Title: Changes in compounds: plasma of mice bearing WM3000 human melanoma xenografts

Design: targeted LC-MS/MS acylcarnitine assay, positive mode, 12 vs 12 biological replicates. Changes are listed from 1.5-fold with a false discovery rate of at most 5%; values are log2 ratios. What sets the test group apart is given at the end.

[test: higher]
CAR DC5:0: +2.4, 12/12 agree; CAR 4:0;OH: +2.4, 12/12 agree; CAR DC5:0;3Me: +1.8, 12/12 agree; CAR 6:0;OH: +1.5, 12/12 agree; CAR 18:0: +1.5, 12/12 agree; CAR 10:0: +1.4, 12/12 agree; CAR 2:0: +1.2, 12/12 agree; CAR DC3:0: +1.1, 12/12 agree; CAR 3:0: +1.1, 12/12 agree; CAR 16:0;OH: +1.0, 12/12 agree; CAR 4:0;DC: +1.0, 12/12 agree; CAR 18:2: +1.0, 12/12 agree; CAR 8:0: +0.8, 12/12 agree; CAR 18:0;OH: +0.7, 12/12 agree; CAR 5:0: +0.6, 12/12 agree.
CAR 12:0: +0.6, 12/12 agree.

What differed: LCT-MCT ketogenic diet vs control diet. Mice with WM3000 human melanoma xenografts were fed a control diet or a ketogenic diet of long-chain triglycerides supplemented with C8 and C10 medium-chain triglycerides. Medium-chain fats are rapidly taken up by the liver and oxidised, which promotes ketone body production. Plasma acylcarnitines were measured with a targeted assay.

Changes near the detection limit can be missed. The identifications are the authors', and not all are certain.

Glutarylcarnitine (CAR DC5:0) and 3-hydroxybutyrylcarnitine show the largest increases, and the ketone body origin of the latter fits the diet. Decanoyl- and octanoylcarnitine also rise, in line with the C8 and C10 supplement. The changes are all increases and span short-, medium- and long-chain species.